## CTBP2 – C-terminal-binding protein 2 in Bos taurus

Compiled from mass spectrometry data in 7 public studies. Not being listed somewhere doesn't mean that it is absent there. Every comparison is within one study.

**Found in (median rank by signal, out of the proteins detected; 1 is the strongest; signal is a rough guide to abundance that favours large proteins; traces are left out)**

MDBK cells | no. 540 of 3100 (1 study)
MDBK cells (Bos taurus with Caprine alphaherpesvirus 1) | no. 560 of 3100 (1 study)
myoblasts | no. 720 of 4800 (1 study)
rumen epithelium | no. 1800 of 3000 (1 study)
anterior pituitary | no. 2200 of 3800 (1 study)
testis | no. 3100 of 4400 (1 study)

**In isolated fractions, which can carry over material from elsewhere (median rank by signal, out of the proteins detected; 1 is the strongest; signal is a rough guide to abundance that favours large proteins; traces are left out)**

oviduct, decellularized extracellular matrix | no. 600 of 2500 (1 study)
ovarian cortex, decellularized extracellular matrix | no. 550 of 1900 (1 study)
rod outer segments, membranes | no. 840 of 2900 (1 study)

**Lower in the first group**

conventional differentiation medium vs undifferentiated myoblasts in myoblast medium — primary bovine myoblast lines derived from skeletal muscle and expanded in culture — 1.7x (n=2)